Title: Cavia porcellus CCT3, T-complex protein 1 subunit gamma

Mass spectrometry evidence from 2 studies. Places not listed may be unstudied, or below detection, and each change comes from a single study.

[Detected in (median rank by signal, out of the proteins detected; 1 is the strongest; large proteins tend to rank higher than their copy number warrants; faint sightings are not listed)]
- retina	no. 110 of 6600 (1 study)
- choroid	no. 140 of 6700 (1 study)
- sclera	no. 180 of 6100 (1 study)
- cochlea	no. 240 of 1300 (1 study)